== HSPA4 – Heat shock 70 kDa protein 4 in Homo sapiens [P34932] (entries 1 to 266 of 1330) ==

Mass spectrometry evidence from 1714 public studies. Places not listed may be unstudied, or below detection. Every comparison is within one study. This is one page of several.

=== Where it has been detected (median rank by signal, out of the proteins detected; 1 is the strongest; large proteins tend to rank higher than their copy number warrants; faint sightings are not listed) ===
- OCI-Ly1 cells  rank 29 of 7900 (1 study)
- cultured breast cell line  rank 28 of 6900 (1 study)
- fibroblasts (Homo sapiens with human cytomegalovirus)  rank 33 of 6600 (1 study)
- mammary epithelial and breast cancer cell lines  rank 27 of 4300 (1 study)
- HFFF2 cells (Homo sapiens with Human betaherpesvirus 5)  rank 35 of 6800 (1 study)
- HaCaT cells (Homo sapiens with Human alphaherpesvirus 1)  rank 33 of 5800 (1 study)
- NCI-H929 cells  rank 41 of 8500 (1 study)
- ovarian clear cell carcinoma cells  rank 35 of 6100 (1 study)
- 293T cells (Homo sapiens with Severe acute respiratory syndrome coronavirus 2)  rank 40 of 7600 (1 study)
- NALM-6 cells  rank 43 of 8100 (1 study)
- iPSC-derived neuronal cells  rank 44 of 7600 (1 study)
- CHME3 cells  rank 31 of 3800 (1 study)
- LM2 cells  rank 44 of 7400 (1 study)
- K029A cells  rank 42 of 6600 (1 study)
- A549 cells (Homo sapiens with Simian adenovirus Y25 with Severe acute respiratory syndrome coronavirus 2)  rank 42 of 6400 (1 study)
- THP-1 macrophages (Homo sapiens with Vaccinia virus)  rank 45 of 7200 (1 study)
- iPSC-derived neural cells  rank 50 of 8300 (1 study)
- SNU-C5 cells (Homo sapiens with Escherichia coli)  rank 53 of 9100 (1 study)
- KM12L4a cells  rank 42 of 5600 (1 study)
- iPSC-derived retinal pigment epithelium  rank 49 of 7600 (1 study)
- osteosarcoma cells  rank 48 of 7100 (1 study)
- SNU-C5 cells  rank 51 of 8000 (1 study)
- 1321N1 cells  rank 61 of 11000 (1 study)
- NCI-H1568 cells  rank 50 of 7200 (1 study)
- A549-hACE2 cells (Homo sapiens with Severe acute respiratory syndrome coronavirus 2)  rank 49 of 6700 (1 study)
- embryoid bodies  rank 52 of 7200 (1 study)
- SK-N-SH cells (Homo sapiens with Severe acute respiratory syndrome coronavirus 2)  rank 42 of 4600 (1 study)
- oocytes  rank 27 of 1900 (1 study)
- LS1034 cells  rank 55 of 7900 (1 study)
- A549-hACE2 cells  rank 51 of 6700 (1 study)
- GP2d cells  rank 50 of 6200 (1 study)
- HK-2 cells (Homo sapiens with Severe acute respiratory syndrome coronavirus 2)  rank 43 of 4300 (1 study)
- JJN-3 cells  rank 61 of 8400 (1 study)
- 1BR3-hTERT cells  rank 58 of 7400 (1 study)
- urothelial cells  rank 59 of 7500 (1 study)
- urothelial cells (Homo sapiens with BK polyomavirus)  rank 60 of 7500 (1 study)
- GSC456 glioblastoma stem cells  rank 58 of 7000 (1 study)
- TEX cells  rank 59 of 6800 (1 study)
- SNU-423 cells  rank 59 of 6600 (1 study)
- bladder cancer cell lines  rank 51 of 4900 (1 study)
- HLE-B3 cells  rank 50 of 4600 (1 study)
- SCC13 cells  rank 49 of 4400 (1 study)
- SUIT-2.028 cells  rank 31 of 1700 (1 study)
- Caco-2 cells (Homo sapiens with Severe acute respiratory syndrome coronavirus 2)  rank 56 of 5100 (4 studies, 26 to 70)
- BT-549 cells  rank 61 of 5900 (4 studies, 48 to 260)
- Patu-T cells  rank 42 of 2800 (1 study)
- UPMD2 cells  rank 45 of 3200 (1 study)
- premotor cortex  rank 49 of 3700 (1 study)
- OKF6/TERT1 cells  rank 52 of 4100 (1 study)
- LM3 cells  rank 59 of 5300 (1 study)
- HFFF-TERT fibroblasts (Homo sapiens with Human betaherpesvirus 5)  rank 68 of 7000 (2 studies, 22 to 110)
- AC16 cells (Homo sapiens with Severe acute respiratory syndrome coronavirus 2)  rank 54 of 4400 (1 study)
- LNCaP-abl cells  rank 36 of 1900 (1 study)
- mammary xenograft tumor (Homo sapiens with Mus musculus)  rank 75 of 8100 (1 study)
- NT2-D1 cells  rank 58 of 4800 (1 study)
- HFFF-TERT fibroblasts  rank 70 of 6900 (2 studies, 59 to 82)
- MEL202 R625G-DEG cells  rank 77 of 7900 (1 study)
- 2102Ep cells  rank 49 of 3200 (1 study)
- RC-K8 cells  rank 77 of 7800 (1 study)
- renal proximal tubular epithelial cells  rank 77 of 7500 (1 study)
- H9 embryonic stem cells  rank 60 of 4600 (1 study)
- HFFF-TERT fibroblasts (Homo sapiens with Vaccinia virus)  rank 74 of 6900 (2 studies, 64 to 85)
- urothelial tumor cells  rank 55 of 3700 (1 study)
- differentiated neural progenitor cells  rank 71 of 5900 (1 study)
- stem cell-derived cerebral organoids  rank 69 of 5600 (1 study)
- cervical squamous cell carcinoma cells  rank 74 of 6300 (1 study)
- giant cell tumor of bone cells  rank 78 of 7000 (1 study)
- retinal pigment epithelium  rank 79 of 7100 (1 study)
- MCF7 and T47D cells  rank 81 of 7400 (1 study)
- Huh7 cells (Homo sapiens with Severe acute respiratory syndrome coronavirus 2)  rank 74 of 5900 (2 studies, 40 to 110)
- UPMM3 cells  rank 56 of 3200 (1 study)
- renal proximal tubular epithelial cells (Homo sapiens with BK polyomavirus)  rank 86 of 7500 (1 study)
- 451Lu cells  rank 64 of 4000 (1 study)
- T2 cells  rank 70 of 4700 (1 study)
- KBM-7 cells  rank 89 of 7500 (1 study)
- UPMM2 cells  rank 56 of 3000 (1 study)
- GAMG cells  rank 86 of 7000 (2 studies, 40 to 130)
- Ewing sarcoma xenograft tumors (Homo sapiens with Mus musculus)  rank 78 of 5600 (1 study)
- iPS cells  rank 61 of 3400 (5 studies, 51 to 220)
- WM239A cells  rank 90 of 7200 (1 study)
- HFFF-TERT fibroblasts (Homo sapiens with human cytomegalovirus)  rank 81 of 5800 (1 study)
- pericytes (Homo sapiens with Human immunodeficiency virus 1 with Severe acute respiratory syndrome coronavirus 2)  rank 86 of 6500 (1 study)
- 92-1 cells  rank 58 of 2900 (1 study)
- RKO cells  rank 79 of 5200 (9 studies, middle half 57 to 110)
- pericytes  rank 89 of 6500 (1 study)
- SW480 and SW620 cells  rank 67 of 3700 (1 study)
- pancreatic cancer cell lines  rank 67 of 3500 (1 study)
- testis  rank 70 of 3900 (2 studies, 26 to 120)
- MDA-MB-468 cells  rank 85 of 5600 (5 studies, 55 to 200)
- HFFF2 cells  rank 93 of 6700 (1 study)
- fibroblasts (Homo sapiens with Murine respirovirus)  rank 98 of 7300 (1 study)
- urothelial tumoroids  rank 71 of 3800 (1 study)
- MRC-5 cells (Homo sapiens with Simian adenovirus Y25 with Severe acute respiratory syndrome coronavirus 2)  rank 89 of 5900 (1 study)
- kidney tubular epithelial cells  rank 110 of 9200 (1 study)
- Hep3B2.1-7 cells  rank 94 of 6600 (1 study)
- luminal progenitor cells  rank 89 of 5800 (1 study)
- MOLT-4 cells  rank 87 of 5600 (2 studies, 72 to 100)
- HBEC3-KT cells  rank 80 of 4600 (1 study)
- A431/CCKBR cells  rank 72 of 3500 (1 study)
- pericytes (Homo sapiens with Severe acute respiratory syndrome coronavirus 2)  rank 98 of 6500 (1 study)
- SIG-M5 cells  rank 93 of 5800 (1 study)
- Ewing sarcoma cells  rank 100 of 7300 (1 study)
- osteoblasts  rank 100 of 7100 (1 study)
- LS180 cells  rank 130 of 11000 (1 study)
- lymphoblastoid cells  rank 76 of 3600 (2 studies, 75 to 78)
- naive pluripotent stem cells  rank 84 of 4300 (1 study)
- 293T cells  rank 94 of 5400 (2 studies, 48 to 140)
- cancer cell lines  rank 110 of 6900 (2 studies, 100 to 110)
- C-28/I2 cells  rank 81 of 3800 (1 study)
- Calu-3 cells (Homo sapiens with Severe acute respiratory syndrome coronavirus 2)  rank 110 of 7400 (4 studies, 31 to 270)
- Huh7 cells (Homo sapiens with SARS coronavirus)  rank 110 of 6500 (1 study)
- U2OS cells  rank 92 of 4800 (20 studies, middle half 43 to 240)
- SK-MEL-28 cells  rank 110 of 7000 (2 studies, 60 to 160)
- NCI-H1650 cells  rank 79 of 3300 (1 study)
- Panc 10.05 cells  rank 100 of 5500 (1 study)
- MDA-MB-231-LM2 cells  rank 100 of 5600 (1 study)
- WM-266-4 cells  rank 69 of 2500 (1 study)
- HCT116 cells  rank 100 of 5100 (34 studies, middle half 69 to 210)
- MIA PaCa-2 cells  rank 100 of 5100 (13 studies, middle half 51 to 150)
- low-grade serous ovarian carcinoma cell lines  rank 100 of 5500 (1 study)
- UM-UC-3 cells  rank 92 of 4100 (2 studies, 86 to 97)
- induced pluripotent stem cells  rank 120 of 7000 (20 studies, middle half 100 to 190)
- iPSC-derived astrocytes (Homo sapiens with JC polyomavirus)  rank 130 of 7600 (1 study)
- A673 cells  rank 110 of 5900 (2 studies, 52 to 180)
- SW1990 cells  rank 130 of 7000 (1 study)
- A-498 cells  rank 110 of 5300 (2 studies, 83 to 140)
- low-grade serous ovarian cancer cells  rank 92 of 3400 (1 study)
- A549 cells (Homo sapiens with Human adenovirus C serotype 5)  rank 120 of 5600 (1 study)
- Calu-3 cells  rank 140 of 7400 (2 studies, 90 to 180)
- SiHa cells (Homo sapiens with Human papillomavirus type 16)  rank 100 of 3900 (1 study)
- SK-MEL-2 cells  rank 130 of 6600 (1 study)
- HCCLM3 cells  rank 120 of 5800 (1 study)
- pancreatic neuroendocrine neoplasm  rank 140 of 7000 (1 study)
- RERF-LC-KJ cells  rank 94 of 3300 (1 study)
- placenta barrier model  rank 140 of 7000 (1 study)
- COR-L24 cells  rank 150 of 8500 (1 study)
- 2-cell embryo  rank 130 of 6100 (1 study)
- RD cells (Homo sapiens with Enterovirus A71)  rank 85 of 2600 (1 study)
- pleura  rank 120 of 5500 (1 study)
- Caco-2 cells  rank 110 of 4500 (7 studies, 30 to 320)
- germinal vesicle oocytes  rank 130 of 6000 (1 study)
- IMR-32 cells  rank 95 of 3200 (1 study)
- SW1463 cells  rank 160 of 8600 (1 study)
- LUHMES cells  rank 120 of 4700 (2 studies, 49 to 190)
- Huh7 cells (Homo sapiens with MERS coronavirus)  rank 140 of 6900 (1 study)
- HepAD38 cells  rank 110 of 4400 (1 study)
- TT cells  rank 160 of 8100 (1 study)
- A549-ACE2 cells  rank 130 of 5700 (3 studies, 64 to 250)
- ERα-CALUX cells  rank 120 of 4700 (1 study)
- tumor  rank 140 of 6200 (1 study)
- A2780 cells  rank 140 of 6100 (4 studies, 38 to 300)
- NB1 cells  rank 160 of 8300 (2 studies, 37 to 290)
- NCI-H838 cells  rank 100 of 3100 (1 study)
- UMRC-2 cells  rank 88 of 2400 (1 study)
- RS4;11 cells  rank 140 of 5800 (1 study)
- C1R cells  rank 85 of 2200 (1 study)
- Hs 578T cells  rank 140 of 5600 (2 studies, 61 to 210)
- nasal epithelium ALI culture  rank 120 of 4300 (1 study)
- H1688 cells  rank 84 of 2200 (1 study)
- BPH1 cells  rank 72 of 1600 (1 study)
- cortical organoids  rank 130 of 4800 (5 studies, 67 to 160)
- A549-ACE2 cells (Homo sapiens with Severe acute respiratory syndrome coronavirus 2)  rank 140 of 5700 (3 studies, 53 to 280)
- cultured cancer cells  rank 170 of 8300 (1 study)
- lentoid bodies  rank 170 of 8700 (1 study)
- RPMI-8226 cells  rank 130 of 4900 (3 studies, 56 to 430)
- nasal epithelium ALI culture (Homo sapiens with Severe acute respiratory syndrome coronavirus 2)  rank 120 of 4300 (1 study)
- C-33 A cells  rank 69 of 1400 (1 study)
- Ishikawa cells  rank 140 of 5400 (2 studies, 75 to 200)
- HEL92.1.7 cells  rank 140 of 5800 (1 study)
- A549 cells (Homo sapiens with Influenza A virus)  rank 160 of 7100 (4 studies, 130 to 250)
- A375 cells  rank 140 of 5600 (16 studies, middle half 110 to 250)
- THP-1 cells (Homo sapiens with Semliki Forest virus)  rank 130 of 4900 (1 study)
- HCC827 cells  rank 130 of 4500 (2 studies, 120 to 140)
- tumor pericytes  rank 140 of 5600 (1 study)
- A549 cells (Homo sapiens with Severe acute respiratory syndrome coronavirus 2)  rank 120 of 4100 (4 studies, 47 to 440)
- Kasumi-1 cells  rank 130 of 4500 (3 studies, 15 to 160)
- NCM460 cells  rank 72 of 1300 (1 study)
- hippocampal graft (Homo sapiens with Mus musculus)  rank 170 of 7600 (1 study)
- SGBS preadipocytes  rank 100 of 2600 (1 study)
- NCH82 cells  rank 100 of 2600 (1 study)
- endothelial cells  rank 130 of 4300 (1 study)
- UT-7 cells  rank 150 of 5900 (1 study)
- SW48 cells  rank 120 of 3400 (1 study)
- SF188 cells  rank 110 of 2800 (1 study)
- PNT1A cells  rank 150 of 5300 (1 study)
- OCI-AML5 cells  rank 160 of 5900 (1 study)
- trophectoderm-like cells  rank 190 of 8600 (1 study)
- SaOS-2 cells  rank 150 of 5400 (2 studies, 94 to 210)
- ME-1 cells  rank 160 of 5800 (1 study)
- lymphoma cell lines  rank 200 of 9100 (1 study)
- MNT-1 cells  rank 160 of 5800 (2 studies, 61 to 250)
- DLD-1 cells  rank 130 of 3800 (9 studies, middle half 110 to 270)
- iPSC-derived cardiomyocyte differentiation culture  rank 140 of 4400 (1 study)
- pancreatic duct-like organoids  rank 150 of 5200 (2 studies, 86 to 220)
- P12-ICHIKAWA cells  rank 120 of 3300 (1 study)
- A549 cells  rank 170 of 6200 (33 studies, middle half 96 to 270)
- embryonic stem cells  rank 180 of 7100 (6 studies, 43 to 340)
- DAOY cells  rank 160 of 5900 (2 studies, 130 to 190)
- H4 neuroglioma cells  rank 130 of 3500 (1 study)
- hTERT RPE-1 cells  rank 180 of 7100 (3 studies, 100 to 360)
- N/TERT keratinocytes  rank 150 of 4700 (1 study)
- WPMY-1 cells  rank 120 of 3100 (1 study)
- AsPC-1 cells  rank 140 of 4000 (3 studies, 86 to 200)
- A549 cells (Homo sapiens with Influenza B virus)  rank 160 of 5300 (1 study)
- OECM-1 cells  rank 180 of 6700 (1 study)
- SKOV3-IP1 cells  rank 170 of 6300 (1 study)
- HUVEC-CS cells  rank 170 of 5900 (1 study)
- A1847 cells  rank 140 of 4400 (1 study)
- Mast97 cells  rank 200 of 8700 (1 study)
- KCNR cells  rank 200 of 8700 (1 study)
- colon cancer cells  rank 170 of 6100 (1 study)
- SUIT-2 cells  rank 110 of 2300 (2 studies, 91 to 120)
- MAST109 cells  rank 210 of 8700 (1 study)
- HPNE cells  rank 160 of 4900 (1 study)
- ACHN cells  rank 130 of 3400 (1 study)
- Mono-Mac-6 cells  rank 170 of 6000 (1 study)
- neural stem cell spheroids  rank 120 of 2600 (1 study)
- MM6 cells  rank 180 of 5900 (1 study)
- DKFZ-BT40 cells  rank 170 of 5600 (1 study)
- PC-3 and PC-3M cells  rank 120 of 2600 (1 study)
- VCaP cells  rank 180 of 6300 (2 studies, 120 to 250)
- HEK293T cells  rank 160 of 4700 (50 studies, middle half 89 to 220)
- H4 cells  rank 160 of 5100 (1 study)
- NCI-H1975 cells  rank 170 of 5500 (2 studies, 120 to 220)
- Expi293F cells  rank 130 of 3400 (1 study)
- pluripotent stem cell-derived neurons  rank 150 of 4100 (1 study)
- BT12 cells  rank 110 of 2400 (1 study)
- meibomian gland carcinoma cells  rank 140 of 3800 (1 study)
- MDA-MB-231 cells  rank 150 of 4100 (40 studies, middle half 83 to 260)
- induced neurons  rank 180 of 5900 (5 studies, 48 to 340)
- SD-1 cells  rank 180 of 5700 (1 study)
- PL-21 cells  rank 180 of 5700 (1 study)
- iPSC-derived myoblasts  rank 180 of 5700 (1 study)
- cerebral organoids  rank 170 of 5400 (9 studies, middle half 130 to 260)
- PLB-985 cells  rank 180 of 5900 (1 study)
- SKM-1 cells  rank 180 of 6000 (1 study)
- gastric cancer cell lines  rank 210 of 7500 (1 study)
- iPSC-derived cortical neurons  rank 180 of 5500 (2 studies, 76 to 280)
- CCRF-CEM cells  rank 140 of 3600 (1 study)
- JeKo-1 cells  rank 180 of 5500 (1 study)
- SCaBER cells  rank 180 of 5400 (1 study)
- iPSC-derived midbrain progenitor cells  rank 200 of 6700 (1 study)
- CHLA-266 cells  rank 130 of 2700 (1 study)
- PSN1 cells  rank 230 of 8900 (1 study)
- EA.hy926 cells  rank 210 of 7900 (2 studies, 200 to 230)
- kidney tubulointerstitium  rank 200 of 6800 (1 study)
- MFM223 and MDA-MB-231 cells  rank 200 of 6900 (1 study)
- BeWo b30 cells  rank 160 of 4000 (1 study)
- LNCaP cells  rank 170 of 5000 (8 studies, middle half 120 to 200)
- PEER cells  rank 140 of 3400 (1 study)
- Tig120 fibroblasts  rank 150 of 3500 (1 study)
- U1 cells (Homo sapiens with Human immunodeficiency virus 1)  rank 200 of 6400 (1 study)
- choroid plexus organoids  rank 200 of 6300 (1 study)
- acute myeloid leukemia cells  rank 160 of 4300 (1 study)
- valve interstitial cells  rank 220 of 7600 (1 study)
- PL45 cells  rank 130 of 2500 (1 study)
- HEK293 Flp-In cells  rank 230 of 8400 (1 study)
- Huh-7 Lunet cells  rank 130 of 2700 (1 study)
- OCI-AML2 cells  rank 180 of 5200 (2 studies)
- Panc-1 cells  rank 190 of 5300 (9 studies, middle half 130 to 340)
- WI-38 cells  rank 130 of 2500 (1 study)
- ChiPS4 cells  rank 160 of 3900 (1 study)
- OVSAHO cells  rank 180 of 5000 (1 study)
- HCA2 fibroblasts  rank 110 of 2000 (1 study)
- hESC-derived organoids  rank 220 of 7200 (1 study)
- MD55A3 cells  rank 230 of 7700 (1 study)